**Steroid hormone levels in female fetal rat liver under a control maternal diet**

Livers were taken from female fetuses of Sprague-Dawley rat dams fed a control diet. They were measured with a targeted LC-MS/MS panel covering pregnenolone, progestins, corticosteroids, androgens and estrogens. Rats make corticosterone rather than cortisol as their main glucocorticoid, because their adrenal cortex lacks 17α-hydroxylase activity.

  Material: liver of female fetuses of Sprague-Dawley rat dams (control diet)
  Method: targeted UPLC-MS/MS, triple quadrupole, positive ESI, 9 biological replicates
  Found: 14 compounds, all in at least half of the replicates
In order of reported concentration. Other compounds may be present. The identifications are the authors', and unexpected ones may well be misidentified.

1. Corticosterone or 11-Deoxycorticosterone
2. Pregnenolone
3. Progesterone
4. Dehydroepiandrosterone
5. Estrone
6. Aldosterone: found in 8 of 9
7. Estradiol
8. Cortexolone: found in 8 of 9
9. 17-Hydroxypregnenolone: found in 5 of 9
10. 11-Deoxycorticosterone
11. Testosterone
12. Cortisone: found in 7 of 9
13. 17-Hydroxyprogesterone: found in 8 of 9
14. Cortisol: found in 7 of 9

Corticosterone (not distinguished from 11-deoxycorticosterone by this assay) and pregnenolone lead the list by a wide margin. Cortisol and cortisone are among the lowest, as expected in a rodent. Fetal liver steroids partly reflect supply from the mother and placenta, not only local synthesis.